agrA (Accessory gene regulator protein A), Staphylococcus aureus [A0A0H2XH08]

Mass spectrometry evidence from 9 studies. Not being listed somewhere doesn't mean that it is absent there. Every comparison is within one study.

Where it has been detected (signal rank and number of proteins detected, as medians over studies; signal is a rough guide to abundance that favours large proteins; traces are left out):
cultured cells  #340 of 1300 (7 studies, 150 to 780)

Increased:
cells of Staphylococcus aureus USA300 LAC grown in TSB; 16 h vs 3 h of growth: 1.8x (n=4)
Staphylococcus aureus USA300 JE2 cultures in BHI broth; cefazolin (16 µg/mL) vs untreated: 4.1x (n=3)
Staphylococcus aureus JE2 (MRSA) cultures grown on agar; growth in milk vs growth on BHI: 3.7x (n=5)
Staphylococcus aureus JE2 (MRSA) cultures grown on agar; growth in milk vs growth on bovine serum: 33x (n=5)

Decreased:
Staphylococcus aureus strain BPH2819 cultured cells; pooled human serum (2 h) vs RPMI 1640 medium (2 h): 1.6x (n=6)
S. aureus Newman cultured in TSB; crizotinib (0.5x MIC, 1 h) vs untreated: 1.6x (n=3)
S. aureus Newman cultured in TSB; crizotinib (0.5x MIC, 2 h) vs untreated: 5.4x (n=3)
Staphylococcus aureus USA300 Lac (JE2) cells; 6 µM L15 (5 h) vs DMSO: 1.7x (n=4)
secreted proteins from Staphylococcus aureus USA300 LAC cultures grown in TSB; 16 h vs 3 h of growth: quantified only in 3 h (n=4)
Staphylococcus aureus JE2 (MRSA) cultures grown on agar; growth on bovine serum vs growth on BHI: 7.9x (n=5)